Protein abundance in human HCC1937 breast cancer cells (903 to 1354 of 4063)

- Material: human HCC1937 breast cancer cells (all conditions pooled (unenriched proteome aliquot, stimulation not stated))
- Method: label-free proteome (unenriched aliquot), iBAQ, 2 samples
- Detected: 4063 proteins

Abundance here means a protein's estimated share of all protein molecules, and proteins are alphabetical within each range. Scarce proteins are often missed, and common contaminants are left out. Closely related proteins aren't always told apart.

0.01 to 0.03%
gene	name
ABCE1	ATP-binding cassette sub-family E member 1
ACAA2	3-ketoacyl-CoA thiolase, mitochondrial
ACAD9	Complex I assembly factor ACAD9, mitochondrial
ACADM	Medium-chain specific acyl-CoA dehydrogenase, mitochondrial
ACBD7	Acyl-CoA-binding domain-containing protein 7
ACOT9	Acyl-coenzyme A thioesterase 9, mitochondrial
ACP1	Low molecular weight phosphotyrosine protein phosphatase
ACTL6A	Actin-like protein 6A
ACY1	Aminoacylase-1
ADI1	Acireductone dioxygenase
ALDH1B1	Aldehyde dehydrogenase X, mitochondrial
ALDH3A1	Aldehyde dehydrogenase, dimeric NADP-preferring
ALYREF	THO complex subunit 4
ANPEP	Aminopeptidase N
ANXA2/ANXA2P2	Annexin A2
AP1G1	AP-1 complex subunit gamma-1
AP1M2	AP-1 complex subunit mu-2
AP2B1	AP-2 complex subunit beta
APOD	Apolipoprotein D
ARF5	ADP-ribosylation factor 5
ARFIP1	Arfaptin-1
ARL1	ADP-ribosylation factor-like protein 1
ARMT1	Damage-control phosphatase ARMT1
ARPC5	Actin-related protein 2/3 complex subunit 5
ASNS	Asparagine synthetase [glutamine-hydrolyzing]
ATP6V1C1	V-type proton ATPase subunit C 1
BCAS2	Pre-mRNA-splicing factor SPF27
BCKDK	Branched-chain alpha-ketoacid dehydrogenase kinase
BDH1	D-beta-hydroxybutyrate dehydrogenase, mitochondrial
BLMH	Bleomycin hydrolase
BROX	BRO1 domain-containing protein BROX
BZW1	eIF5-mimic protein 2
C11orf54	Ester hydrolase C11orf54
CALB2	Calretinin
CAPRIN1	Caprin-1
CAPZA2	F-actin-capping protein subunit alpha-2
CAVIN1	Caveolae-associated protein 1
CCDC47	PAT complex subunit CCDC47
CCDC6	Coiled-coil domain-containing protein 6
CHRAC1	Chromatin accessibility complex protein 1
CIRBP	Cold-inducible RNA-binding protein
CISD2	CDGSH iron-sulfur domain-containing protein 2
CKAP4	Cytoskeleton-associated protein 4
CLNS1A	Methylosome subunit pICln
CLTB	Clathrin light chain B
COA3	Cytochrome c oxidase assembly factor 3 homolog, mitochondrial
COASY	Bifunctional coenzyme A synthase
COPG1	Coatomer subunit gamma-1
COPS5	COP9 signalosome complex subunit 5
CORO1C	Coronin-1C
CPNE1	Copine-1
CPNE3	Copine-3
CPSF6	Cleavage and polyadenylation specificity factor subunit 6
CSDE1	Cold shock domain-containing protein E1
CSNK1A1	Casein kinase I isoform alpha
CSNK2A2	Casein kinase II subunit alpha'
CSNK2B	Casein kinase II subunit beta
CSRP1	Cysteine and glycine-rich protein 1
CTNNB1	Catenin beta-1
CTPS1	CTP synthase 1
CTSA	Lysosomal protective protein
CZIB	CXXC motif containing zinc binding protein
DBNL	Drebrin-like protein
DBT	Lipoamide acyltransferase component of branched-chain alpha-keto acid dehydrogenase complex, mitochondrial
DCPS	m7GpppX diphosphatase
DCTD	Deoxycytidylate deaminase
DCTN3	Dynactin subunit 3
DCTPP1	dCTP pyrophosphatase 1
DCUN1D1	DCN1-like protein 1
DDAH1	N(G),N(G)-dimethylarginine dimethylaminohydrolase 1
DDX6	Probable ATP-dependent RNA helicase DDX6
DEK	Protein DEK
DHCR24	Delta(24)-sterol reductase
DHRS7	Dehydrogenase/reductase SDR family member 7
DHX15	ATP-dependent RNA helicase DHX15
DHX9	ATP-dependent RNA helicase A
DLG1	Disks large homolog 1
DNAJC8	DnaJ homolog subfamily C member 8
DNM1L	Dynamin-1-like protein
DNM2	Dynamin-2
DPP3	Dipeptidyl peptidase 3
DPY30	Protein dpy-30 homolog
DRG1	Developmentally-regulated GTP-binding protein 1
DTL	Denticleless protein homolog
DUSP3	Dual specificity protein phosphatase 3
DYNC1I2	Cytoplasmic dynein 1 intermediate chain 2
EEA1	Early endosome antigen 1
EFTUD2	116 kDa U5 small nuclear ribonucleoprotein component
EHD4	EH domain-containing protein 4
EIF1AX/EIF1AY	Eukaryotic translation initiation factor 1A, X-chromosomal
EIF3B	Eukaryotic translation initiation factor 3 subunit B
EIF3C/EIF3CL	Eukaryotic translation initiation factor 3 subunit C
EIF3D	Eukaryotic translation initiation factor 3 subunit D
EIF3E	Eukaryotic translation initiation factor 3 subunit E
EIF3G	Eukaryotic translation initiation factor 3 subunit G
EIF4H	Eukaryotic translation initiation factor 4H
EIF6	Eukaryotic translation initiation factor 6
ENAH	Protein enabled homolog
ERLIN2	Erlin-2
ERMP1	Endoplasmic reticulum metallopeptidase 1
ESD	S-formylglutathione hydrolase
ESYT1	Extended synaptotagmin-1
F11R	Junctional adhesion molecule A
FAH	Fumarylacetoacetase
FARSA	Phenylalanine--tRNA ligase alpha subunit
FKBP5	Peptidyl-prolyl cis-trans isomerase FKBP5
FUBP3	Far upstream element-binding protein 3
GATD3	Glutamine amidotransferase-like class 1 domain-containing protein 3, mitochondrial
GCN1	Stalled ribosome sensor GCN1
GID8	Glucose-induced degradation protein 8 homolog
GLB1	Beta-galactosidase
GLRX5	Glutaredoxin-related protein 5, mitochondrial
GLUD1/GLUD2	Glutamate dehydrogenase 1, mitochondrial
GLUL	Glutamine synthetase
GMFB	Glia maturation factor beta
GNAI3	Guanine nucleotide-binding protein G(i) subunit alpha-3
GNS	N-acetylglucosamine-6-sulfatase
GOSR1	Golgi SNAP receptor complex member 1
GPD1L	Glycerol-3-phosphate dehydrogenase 1-like protein
GRB2	Growth factor receptor-bound protein 2
GSDMD	Gasdermin-D
GSR	Glutathione reductase, mitochondrial
GSTM2	Glutathione S-transferase Mu 2
GSTT2B/GSTT2	Glutathione S-transferase theta-2B
H1-3	Histone H1.3
HACD3	Very-long-chain (3R)-3-hydroxyacyl-CoA dehydratase 3
HEBP1	Heme-binding protein 1
HEBP2	Heme-binding protein 2
HIBCH	3-hydroxyisobutyryl-CoA hydrolase, mitochondrial
HK1	Hexokinase-1
HMBS	Porphobilinogen deaminase
HMGCL	Hydroxymethylglutaryl-CoA lyase, mitochondrial
HMOX2	Heme oxygenase 2
HNRNPH3	Heterogeneous nuclear ribonucleoprotein H3
HPCAL1/HPCA	Hippocalcin-like protein 1
HSPBP1	Hsp70-binding protein 1
HTATIP2	Protein HTATIP2
IDH3B	Isocitrate dehydrogenase [NAD] subunit beta, mitochondrial
IDI1	Isopentenyl-diphosphate Delta-isomerase 1
IL18	Interleukin-18
ILF3	Interleukin enhancer-binding factor 3
IMMT	MICOS complex subunit MIC60
ISOC2	Isochorismatase domain-containing protein 2
ISYNA1	Inositol-3-phosphate synthase 1
ITGA6	Integrin alpha-6
JAGN1	Protein jagunal homolog 1
JUP	Junction plakoglobin
KNL1	Outer kinetochore KNL1 complex subunit KNL1
KPNA6	Importin subunit alpha-7
KTN1	Kinectin
KYAT3	Kynurenine--oxoglutarate transaminase 3
LACTB2	Endoribonuclease LACTB2
LGALS3BP	Galectin-3-binding protein
LHPP	Phospholysine phosphohistidine inorganic pyrophosphate phosphatase
LMAN2	Vesicular integral-membrane protein VIP36
LONP1	Lon protease homolog, mitochondrial
LSM1	U6 snRNA-associated Sm-like protein LSm1
LSM5	U6 snRNA-associated Sm-like protein LSm5
LSM8	U6 snRNA-associated Sm-like protein LSm8
MAGOHB	Protein mago nashi homolog 2
MANF	Mesencephalic astrocyte-derived neurotrophic factor
MAP2K1	Dual specificity mitogen-activated protein kinase kinase 1
MCCC1	Methylcrotonoyl-CoA carboxylase subunit alpha, mitochondrial
MCCC2	Methylcrotonoyl-CoA carboxylase beta chain, mitochondrial
MCM2	DNA replication licensing factor MCM2
MCM3	DNA replication licensing factor MCM3
MCM5	DNA replication licensing factor MCM5
MEAK7	MTOR-associated protein MEAK7
MESD	LRP chaperone MESD
MMGT1	ER membrane protein complex subunit 5
MPDU1	Mannose-P-dolichol utilization defect 1 protein
MPI	Mannose-6-phosphate isomerase
MRPL41	Large ribosomal subunit protein mL41
MRPS22	Small ribosomal subunit protein mS22
MRPS7	Small ribosomal subunit protein uS7m
MRRF	Ribosome-recycling factor, mitochondrial
MTCH2	Mitochondrial carrier homolog 2
MTHFD2	Bifunctional methylenetetrahydrofolate dehydrogenase/cyclohydrolase, mitochondrial
MYO1C	Unconventional myosin-Ic
MYOF	Myoferlin
NAA10	N-alpha-acetyltransferase 10
NAA15	N-alpha-acetyltransferase 15, NatA auxiliary subunit
NAPA	Alpha-soluble NSF attachment protein
NCEH1	Neutral cholesterol ester hydrolase 1
NDUFA13	NADH dehydrogenase [ubiquinone] 1 alpha subcomplex subunit 13
NDUFB9	NADH dehydrogenase [ubiquinone] 1 beta subcomplex subunit 9
NDUFS2	NADH dehydrogenase [ubiquinone] iron-sulfur protein 2, mitochondrial
NDUFS3	NADH dehydrogenase [ubiquinone] iron-sulfur protein 3, mitochondrial
NIT2	Omega-amidase NIT2
NMT1	Glycylpeptide N-tetradecanoyltransferase 1
NRAS	GTPase NRas
NSF	Vesicle-fusing ATPase
NSFL1C	NSFL1 cofactor p47
NUCB2	Nucleobindin-2
OCIAD1	OCIA domain-containing protein 1
OCIAD2	OCIA domain-containing protein 2
OGDH	2-oxoglutarate dehydrogenase complex component E1
OXCT1	Succinyl-CoA:3-ketoacid coenzyme A transferase 1, mitochondrial
OXSR1	Serine/threonine-protein kinase OSR1
PABPC4	Polyadenylate-binding protein 4
PACSIN2	Protein kinase C and casein kinase substrate in neurons protein 2
PAFAH1B1	Platelet-activating factor acetylhydrolase IB subunit beta
PAFAH1B3	Platelet-activating factor acetylhydrolase IB subunit alpha1
PDLIM5	PDZ and LIM domain protein 5
PDP1	[Pyruvate dehydrogenase [acetyl-transferring]]-phosphatase 1, mitochondrial
PFDN4	Prefoldin subunit 4
PFKM	ATP-dependent 6-phosphofructokinase, muscle type
PHPT1	14 kDa phosphohistidine phosphatase
PICALM	Phosphatidylinositol-binding clathrin assembly protein
PIR	Pirin
PLS1	Plastin-1
PMM2	Phosphomannomutase 2
PMVK	Phosphomevalonate kinase
POLE3	DNA polymerase epsilon subunit 3
POR	NADPH--cytochrome P450 reductase
PPIF	Peptidyl-prolyl cis-trans isomerase F, mitochondrial
PPIL3	Peptidyl-prolyl cis-trans isomerase-like 3
PPM1G	Protein phosphatase 1G
PPP1R2/PPP1R2B	Protein phosphatase inhibitor 2
PPP1R7	Protein phosphatase 1 regulatory subunit 7
PPP2CA/PPP2CB	Serine/threonine-protein phosphatase 2A catalytic subunit alpha isoform
PPP3CA	Protein phosphatase 3 catalytic subunit alpha
PREP	Prolyl endopeptidase
PRMT1	Protein arginine N-methyltransferase 1
PRRC1	Protein PRRC1
PSMB10	Proteasome subunit beta type-10
PSMB6	Proteasome subunit beta type-6
PSMB9	Proteasome subunit beta type-9
PSMC4	26S proteasome regulatory subunit 6B
PSMD1	26S proteasome non-ATPase regulatory subunit 1
PSMD9	26S proteasome non-ATPase regulatory subunit 9
PSMG1	Proteasome assembly chaperone 1
PSMG3	Proteasome assembly chaperone 3
PSPC1	Paraspeckle component 1
PSPH	Phosphoserine phosphatase
PTP4A2/PTP4A1	Protein tyrosine phosphatase type IVA 2
PURB	Transcriptional regulator protein Pur-beta
PYCR2	Pyrroline-5-carboxylate reductase 2
RAB1A	Ras-related protein Rab-1A
RAD23A	UV excision repair protein RAD23 homolog A
RANGAP1	Ran GTPase-activating protein 1
RBM39	RNA-binding protein 39
RBMX	RNA-binding motif protein, X chromosome
RBX1	E3 ubiquitin-protein ligase RBX1
RDH11	Retinol dehydrogenase 11
RECQL	ATP-dependent DNA helicase Q1
REXO2	Oligoribonuclease, mitochondrial
RFC4	Replication factor C subunit 4
RPA3	Replication protein A 14 kDa subunit
RPE/RPEL1	Ribulose-phosphate 3-epimerase
RPRD1B	Regulation of nuclear pre-mRNA domain-containing protein 1B
RTN3	Reticulon-3
S100A9	Protein S100-A9
SARNP	SAP domain-containing ribonucleoprotein
SDF2	Stromal cell-derived factor 2
SDHB	Succinate dehydrogenase [ubiquinone] iron-sulfur subunit, mitochondrial
SDHC	Succinate dehydrogenase cytochrome b560 subunit, mitochondrial
SEC13	Protein SEC13 homolog
SEC24C	Protein transport protein Sec24C
SEC31A	Protein transport protein Sec31A
SEC61G	Protein transport protein Sec61 subunit gamma
SEPTIN11	Septin-11
SF3A1	Splicing factor 3A subunit 1
SF3A2	Splicing factor 3A subunit 2
SF3A3	Splicing factor 3A subunit 3
SF3B2	Splicing factor 3B subunit 2
SF3B3	Splicing factor 3B subunit 3
SF3B6	Splicing factor 3B subunit 6
SH3BGRL	Adapter SH3BGRL
SH3GLB2	Endophilin-B2
SHMT1	Serine hydroxymethyltransferase, cytosolic
SKIC8	Superkiller complex protein 8
SLC25A1	Tricarboxylate transport protein, mitochondrial
SLC25A4	ADP/ATP translocase 1
SLC2A1	Solute carrier family 2, facilitated glucose transporter member 1
SLC31A1	High affinity copper uptake protein 1
SMAP	Small acidic protein
SMS	Spermine synthase
SNAP29	Synaptosomal-associated protein 29
SND1	Staphylococcal nuclease domain-containing protein 1
SNRPB2	U2 small nuclear ribonucleoprotein B''
SNX1	Sorting nexin-1
SNX12	Sorting nexin-12
SNX2	Sorting nexin-2
SNX5	Sorting nexin-5
SORD	Sorbitol dehydrogenase
SPC24	Kinetochore protein Spc24
SPTAN1	Spectrin alpha chain, non-erythrocytic 1
SRM	Spermidine synthase
SRP54	Signal recognition particle subunit SRP54
SRP72	Signal recognition particle subunit SRP72
SSR3	Translocon-associated protein subunit gamma
SSRP1	FACT complex subunit SSRP1
STAT3	Signal transducer and activator of transcription 3
STK3	Serine/threonine-protein kinase 3
STT3A	Dolichyl-diphosphooligosaccharide--protein glycosyltransferase subunit STT3A
SUCLA2	Succinate--CoA ligase [ADP-forming] subunit beta, mitochondrial
SUGT1	Protein SGT1 homolog
SULT1A4/SULT1A3	Sulfotransferase 1A4
SUPT16H	FACT complex subunit SPT16
SYPL1	Synaptophysin-like protein 1
TACO1	Translational activator of cytochrome c oxidase 1
TBL1XR1	F-box-like/WD repeat-containing protein TBL1XR1
TCEA1	Transcription elongation factor A protein 1
TIMM8A	Mitochondrial import inner membrane translocase subunit Tim8 A
TIMM9	Mitochondrial import inner membrane translocase subunit Tim9
TKFC	Triokinase/FMN cyclase
TLN1	Talin-1
TM9SF2	Transmembrane 9 superfamily member 2
TMCO1	Calcium load-activated calcium channel
TMED2	Transmembrane emp24 domain-containing protein 2
TMED9	Transmembrane emp24 domain-containing protein 9
TMEM70	Transmembrane protein 70, mitochondrial
TMT1A	Thiol S-methyltransferase TMT1A
TOMM22	Mitochondrial import receptor subunit TOM22 homolog
TOMM34	Mitochondrial import receptor subunit TOM34
TOMM40	Mitochondrial import receptor subunit TOM40 homolog
TOMM7	Mitochondrial import receptor subunit TOM7 homolog
TPM1	Tropomyosin alpha-1 chain
TRMT112	Multifunctional methyltransferase subunit TRM112-like protein
TSNAX	Translin-associated protein X
TTC1	Tetratricopeptide repeat protein 1
TTLL12	Tubulin--tyrosine ligase-like protein 12
TUBA4A	Tubulin alpha-4A chain
TUBB3	Tubulin beta-3 chain
TXN2	Thioredoxin, mitochondrial
UBAP2L	Ubiquitin-associated protein 2-like
UBE2C	Ubiquitin-conjugating enzyme E2 C
UBE2M	NEDD8-conjugating enzyme Ubc12
UBE2V1	Ubiquitin-conjugating enzyme E2 variant 1
UBFD1	Ubiquitin domain-containing protein UBFD1
UBXN1	UBX domain-containing protein 1
UCHL5	Ubiquitin carboxyl-terminal hydrolase isozyme L5
UFD1	Ubiquitin recognition factor in ER-associated degradation protein 1
UGDH	UDP-glucose 6-dehydrogenase
VAMP8	Vesicle-associated membrane protein 8
VASP	Vasodilator-stimulated phosphoprotein
VPS35	Vacuolar protein sorting-associated protein 35
VTA1	Vacuolar protein sorting-associated protein VTA1 homolog
YKT6	Synaptobrevin homolog YKT6
ZMPSTE24	CAAX prenyl protease 1 homolog

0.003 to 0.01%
symbol	name
ACBD3	Golgi resident protein GCP60
ACOT1/ACOT2	Acyl-coenzyme A thioesterase 1
ADISSP	Adipose-secreted signaling protein
AK3	GTP:AMP phosphotransferase AK3, mitochondrial
ALDH4A1	Delta-1-pyrroline-5-carboxylate dehydrogenase, mitochondrial
ANXA5	Annexin A5
ANXA6	Annexin A6
ARL8B	ADP-ribosylation factor-like protein 8B
ARMC1	Armadillo repeat-containing protein 1
ARPC1A	Actin-related protein 2/3 complex subunit 1A
ASAH1	Acid ceramidase
BAG6	Large proline-rich protein BAG6
CAB39	Calcium-binding protein 39
CDK2	Cyclin-dependent kinase 2
CHMP5	Charged multivesicular body protein 5
COMMD3	COMM domain-containing protein 3
COQ9	Ubiquinone biosynthesis protein COQ9, mitochondrial
CPT1A	Carnitine O-palmitoyltransferase 1, liver isoform
CRIP1	Cysteine-rich protein 1
CTBP2	C-terminal-binding protein 2
CTSC	Dipeptidyl peptidase 1
DDX19A	ATP-dependent RNA helicase DDX19A
DDX39A	ATP-dependent RNA helicase DDX39A
DERL1	Derlin-1
DHFR	Dihydrofolate reductase
DHTKD1	2-oxoadipate dehydrogenase complex component E1
DIAPH1	Protein diaphanous homolog 1
DSP	Desmoplakin
DYNC1LI1	Cytoplasmic dynein 1 light intermediate chain 1
DYNC1LI2	Cytoplasmic dynein 1 light intermediate chain 2
EIF2AK2	Interferon-induced, double-stranded RNA-activated protein kinase
EMC7	Endoplasmic reticulum membrane protein complex subunit 7
EML2	Echinoderm microtubule-associated protein-like 2
ERGIC3	Endoplasmic reticulum-Golgi intermediate compartment protein 3
FAM3C	Protein FAM3C
FAM50A	Protein FAM50A
GABARAPL2	Gamma-aminobutyric acid receptor-associated protein-like 2
GFPT1	Glutamine--fructose-6-phosphate aminotransferase [isomerizing] 1
GLS	Glutaminase kidney isoform, mitochondrial
GOLT1B	Vesicle transport protein GOT1B
GTF2I	General transcription factor II-I
H1-10	Histone H1.10
H3-7/H3-5/H3C15/…	Histone H3-7
HAT1	Histone acetyltransferase type B catalytic subunit
HDDC3	Guanosine-3',5'-bis(diphosphate) 3'-pyrophosphohydrolase MESH1
HDLBP	Vigilin
IFT27	Intraflagellar transport protein 27 homolog
ITGB6	Integrin beta-6
LRRC47	Leucine-rich repeat-containing protein 47
LUC7L2	Putative RNA-binding protein Luc7-like 2
MAPK1	Mitogen-activated protein kinase 1
MATR3	Matrin-3
MCM6	DNA replication licensing factor MCM6
MPST	3-mercaptopyruvate sulfurtransferase
MRPS23	Small ribosomal subunit protein mS23
MRPS25	Small ribosomal subunit protein mS25
MYO1B	Unconventional myosin-Ib
NDRG3	Protein NDRG3
NDUFB4	NADH dehydrogenase [ubiquinone] 1 beta subcomplex subunit 4
NDUFS4	NADH dehydrogenase [ubiquinone] iron-sulfur protein 4, mitochondrial
NPLOC4	Nuclear protein localization protein 4 homolog
NT5C2	Cytosolic purine 5'-nucleotidase
NTMT1	N-terminal Xaa-Pro-Lys N-methyltransferase 1
PDXDC1	Pyridoxal-dependent decarboxylase domain-containing protein 1
PGM2	Phosphopentomutase
PGM3	Phosphoacetylglucosamine mutase
PIN1	Peptidyl-prolyl cis-trans isomerase NIMA-interacting 1
POFUT1	GDP-fucose protein O-fucosyltransferase 1
POLR2H	DNA-directed RNA polymerases I, II, and III subunit RPABC3
PPP2R5D	Serine/threonine-protein phosphatase 2A 56 kDa regulatory subunit delta isoform
PURA	Transcriptional activator protein Pur-alpha
RABAC1	Prenylated Rab acceptor protein 1
RALB	Ras-related protein Ral-B
RBM12	RNA-binding protein 12
RBM14	RNA-binding protein 14
RCN2	Reticulocalbin-2
RHEB	GTP-binding protein Rheb
RPL37A	Large ribosomal subunit protein eL43
SBDS	Ribosome maturation protein SBDS
SCFD1	Sec1 family domain-containing protein 1
SEC11A	Signal peptidase complex catalytic subunit SEC11A
SEC14L2	SEC14-like protein 2
SEC63	Translocation protein SEC63 homolog
SFXN2	Sideroflexin-2
SLIRP	SRA stem-loop-interacting RNA-binding protein, mitochondrial
SMC2	Structural maintenance of chromosomes protein 2
SNRNP70	U1 small nuclear ribonucleoprotein 70 kDa
SNX6	Sorting nexin-6
SPCS3	Signal peptidase complex subunit 3
SPINT1	Kunitz-type protease inhibitor 1
SPTBN1	Spectrin beta chain, non-erythrocytic 1
SRP68	Signal recognition particle subunit SRP68
SRSF11	Serine/arginine-rich splicing factor 11
SRSF2	Serine/arginine-rich splicing factor 2
SRSF5	Serine/arginine-rich splicing factor 5
SSNA1	Microtubule nucleation factor SSNA1
TCERG1	Transcription elongation regulator 1
THOC3	THO complex subunit 3
THYN1	Thymocyte nuclear protein 1
TRIP13	Pachytene checkpoint protein 2 homolog
TSTD1	Thiosulfate:glutathione sulfurtransferase
UBA2	SUMO-activating enzyme subunit 2
UBA5	Ubiquitin-like modifier-activating enzyme 5
UBLCP1	Ubiquitin-like domain-containing CTD phosphatase 1
UBXN4	UBX domain-containing protein 4
UFL1	E3 UFM1-protein ligase 1
UPF1	Regulator of nonsense transcripts 1
UQCR10	Cytochrome b-c1 complex subunit 9
USO1	General vesicular transport factor p115
VPS26A	Vacuolar protein sorting-associated protein 26A
VPS28	Vacuolar protein sorting-associated protein 28 homolog